Mus musculus Hpx – Hemopexin [Q91X72] (entries 1 to 151 of 303)

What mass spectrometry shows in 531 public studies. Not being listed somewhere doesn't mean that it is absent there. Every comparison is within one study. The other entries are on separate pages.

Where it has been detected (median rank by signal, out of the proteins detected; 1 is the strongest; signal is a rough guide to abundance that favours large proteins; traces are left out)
- blood plasma (Mus musculus with Candida albicans) | #3 of 450 (1 study)
- subcutaneous white adipose tissue | #19 of 6100 (3 studies, 10 to 29)
- subcutaneous adipose tissue | #27 of 6200 (2 studies, 14 to 40)
- visceral adipose tissue | #28 of 6300 (2 studies, 14 to 41)
- cerebrospinal fluid | #12 of 900 (8 studies, middle half 10 to 13)
- efferent mesenteric lymph | #8 of 350 (1 study)
- blood plasma | #9 of 440 (19 studies, middle half 6 to 13)
- afferent mesenteric lymph | #8 of 330 (1 study)
- synovial fluid | #20 of 2000 (1 study)
- ascites | #18 of 1500 (2 studies, 16 to 20)
- blood serum | #9 of 350 (7 studies, 5 to 19)
- peritoneal fluid | #7 of 160 (1 study)
- bronchoalveolar lavage fluid | #11 of 320 (5 studies, 6 to 22)
- gonadal adipose tissue | #56 of 6400 (1 study)
- brain interstitial fluid | #16 of 510 (1 study)
- epididymal white adipose tissue | #52 of 4800 (5 studies, 24 to 1900)
- gonadal white adipose tissue | #32 of 1000 (1 study)
- abscess interface (Mus musculus with Staphylococcus aureus) | #64 of 2200 (1 study)
- seminal vesicle | #34 of 560 (1 study)
- neuroblastoma tumor | #140 of 8200 (2 studies)
- tendon | #76 of 2300 (3 studies, 64 to 950)
- urine | #36 of 500 (8 studies, middle half 22 to 75)
- amniotic fluid | #37 of 530 (1 study)
- ovary | #140 of 6900 (2 studies, 130 to 140)
- adipose tissue | #140 of 6500 (1 study)
- oral lavage | #25 of 200 (1 study)
- skin | #94 of 2600 (4 studies, 63 to 810)
- sciatic nerve | #140 of 5500 (6 studies, 81 to 280)
- lung | #160 of 5000 (22 studies, middle half 86 to 370)
- kidney abscess (Mus musculus with Staphylococcus aureus) | #110 of 2100 (1 study)
- urinary catheter (Mus musculus with Enterococcus faecalis) | #28 of 140 (1 study)
- saliva | #130 of 2700 (1 study)
- mammary xenograft tumor (Homo sapiens with Mus musculus) | #240 of 8100 (1 study)
- right atrium | #220 of 5500 (2 studies, 160 to 280)
- left atrium | #220 of 5300 (2 studies, 180 to 260)
- testis | #230 of 5200 (9 studies, middle half 160 to 350)
- diaphragm | #260 of 6100 (1 study)
- sublingual gland | #210 of 3900 (1 study)
- brown adipose tissue | #220 of 3800 (12 studies, middle half 180 to 280)
- paw skin | #290 of 6900 (2 studies, 270 to 320)
- rectus femoris muscle | #180 of 2700 (1 study)
- ileum (Mus musculus with Schistosoma mansoni) | #120 of 1100 (1 study)
- carotid artery | #63 of 300 (1 study)
- flexor digitorum brevis muscle | #150 of 1700 (1 study)
- aorta | #200 of 2800 (6 studies, 61 to 520)
- left ventricle | #280 of 4700 (6 studies, 180 to 390)
- right ventricle | #300 of 4800 (4 studies, 210 to 420)
- small intestine | #340 of 6000 (2 studies, 220 to 460)
- heart left ventricle | #220 of 2500 (8 studies, middle half 200 to 330)
- muscle | #210 of 2200 (2 studies, 180 to 250)
- heart infarct border zone | #250 of 2900 (1 study)
- periodontal ligament | #110 of 500 (1 study)
- skeletal muscle | #260 of 3000 (18 studies, middle half 170 to 350)
- extensor digitorum longus muscle | #280 of 3400 (2 studies, 190 to 380)
- lung tumor | #340 of 5000 (2 studies, 150 to 540)
- spleen | #440 of 7500 (9 studies, middle half 380 to 590)
- back skin dermis | #220 of 1900 (1 study)
- small mesenteric artery | #170 of 1100 (1 study)
- heart | #300 of 3400 (38 studies, middle half 200 to 370)
- soleus muscle | #310 of 3500 (8 studies, middle half 210 to 370)
- pancreas | #440 of 7000 (3 studies, 430 to 540)
- gastrocnemius muscle | #280 of 2700 (7 studies, 120 to 570)
- kidney | #390 of 5100 (25 studies, middle half 260 to 740)
- middle cerebral artery | #180 of 1100 (1 study)
- orthotopic ovarian tumor | #170 of 930 (1 study)
- forepaw | #240 of 1800 (1 study)
- submandibular gland | #360 of 3900 (1 study)
- thymus | #540 of 7900 (2 studies, 400 to 690)
- peripheral nerve | #340 of 2900 (1 study)
- cochlea | #230 of 1300 (1 study)
- tear fluid | #210 of 1100 (1 study)
- colon | #390 of 3400 (11 studies, middle half 170 to 530)
- superior mesenteric artery | #330 of 2400 (1 study)
- seminal vesicle fluid | #160 of 530 (2 studies, 92 to 220)
- cecum | #450 of 4200 (1 study)
- thoracic aorta | #460 of 4400 (2 studies, 390 to 530)
- aortic arch | #290 of 1700 (3 studies, 79 to 1000)
- triceps brachii muscle | #310 of 2000 (1 study)
- ear dermis | #320 of 2000 (1 study)
- bloodstream-form parasites (Trypanosoma brucei brucei with Mus musculus) | #530 of 5300 (1 study)
- stomach | #640 of 7700 (3 studies, 590 to 1200)
- large intestine | #640 of 7300 (1 study)
- primary hepatocytes | #560 of 4900 (2 studies, 400 to 720)
- kidney (Mus musculus with Mouse kidney parvovirus) | #370 of 2100 (1 study)
- jejunum | #550 of 4500 (4 studies, 310 to 1500)
- liver | #550 of 4500 (95 studies, middle half 340 to 760)
- tibialis anterior muscle | #360 of 1900 (4 studies, 200 to 780)
- gonadal white adipocytes | #720 of 7600 (1 study)
- intestine | #680 of 6000 (4 studies, 280 to 1200)
- proximal colon | #720 of 5900 (1 study)
- quadriceps muscle | #540 of 3100 (3 studies, 320 to 600)
- dorsal root ganglion | #880 of 7900 (3 studies, 640 to 1800)
- prostate | #570 of 3100 (2 studies, 290 to 850)
- ileum | #420 of 1600 (3 studies, 360 to 700)
- distal colon | #810 of 6000 (1 study)
- cornea | #340 of 1000 (2 studies, 280 to 390)
- cecal contents (microbial community with Mus musculus) | #470 of 1800 (1 study)
- bone marrow | #760 of 4400 (4 studies, 51 to 1600)
- intestinal juice | #250 of 360 (1 study)
- prefrontal cortex | #980 of 5600 (4 studies, 610 to 1800)
- circle of Willis | #830 of 4000 (1 study)
- olfactory bulb | #810 of 3600 (3 studies, 490 to 1200)
- colon (Mus musculus with Citrobacter rodentium) | #940 of 4700 (1 study)
- alveolar macrophages | #860 of 4000 (1 study)
- kidney cortex | #570 of 1700 (2 studies, 100 to 1000)
- sperm | #840 of 3800 (2 studies, 810 to 880)
- hepatocytes | #1000 of 5300 (4 studies, 640 to 1700)
- cornea (Mus musculus with Homo sapiens) | #410 of 830 (1 study)
- frontal cortex | #1100 of 5400 (2 studies, 1000 to 1200)
- spinal cord | #880 of 3300 (6 studies, 550 to 2300)
- muscle-tendon junction | #930 of 3400 (1 study)
- intestinal epithelial cells | #1400 of 7300 (1 study)
- colonic mucus | #630 of 1500 (1 study)
- liver sinusoidal endothelial cells | #1400 of 6500 (1 study)
- neural retina | #1300 of 5300 (1 study)
- muscle satellite cells | #960 of 2700 (1 study)
- blood basophils | #1200 of 3700 (1 study)
- feces | #610 of 990 (1 study)
- kidney glomerulus | #1800 of 8800 (1 study)
- hypothalamus | #1400 of 5000 (8 studies, middle half 950 to 1700)
- hepatocellular carcinoma tumor | #660 of 1100 (1 study)
- thalamus | #1900 of 8800 (1 study)
- brain | #1500 of 5200 (24 studies, middle half 1100 to 1900)
- femur | #1300 of 3700 (2 studies, 99 to 2500)
- splenic red pulp macrophages | #1800 of 6400 (1 study)
- cerebral cortex | #1800 of 6600 (9 studies, middle half 1600 to 2300)
- cerebellum | #1400 of 3600 (7 studies, 490 to 2600)
- cecal submucosal edema | #1000 of 2100 (1 study)
- peritoneal exudate cells | #1600 of 4700 (1 study)
- cerebral microvessels | #1100 of 2300 (1 study)
- aortic root | #1200 of 2400 (1 study)
- peritoneal macrophages | #2000 of 6800 (1 study)
- glomeruli | #2400 of 9700 (1 study)
- nucleus accumbens | #1500 of 3400 (2 studies, 870 to 2100)
- bone marrow neutrophils | #1600 of 4100 (2 studies, 1300 to 2000)
- hippocampal graft (Homo sapiens with Mus musculus) | #2300 of 7600 (1 study)
- pelvis | #2100 of 6100 (1 study)
- cardiomyocytes | #2100 of 5500 (1 study)
- peritoneal mast cells | #2000 of 4700 (1 study)
- striatum | #2400 of 6500 (3 studies, 940 to 4300)
- hippocampus | #2100 of 4800 (27 studies, middle half 1600 to 2500)
- cortical thymic epithelial cells | #1700 of 2900 (1 study)
- glomerulus | #2400 of 6100 (5 studies, 230 to 3000)
- calvaria | #2100 of 4600 (1 study)
- medial prefrontal cortex | #1500 of 2400 (1 study)
- forearm bone | #2500 of 6400 (1 study)
- retina | #2100 of 3800 (8 studies, middle half 1400 to 2800)
- colon epithelial cells | #2800 of 6800 (3 studies, 2200 to 3100)
- dentate gyrus | #2300 of 4700 (1 study)
- blood myeloid cells | #2600 of 6000 (1 study)
- posterior presomitic mesoderm | #2900 of 7400 (1 study)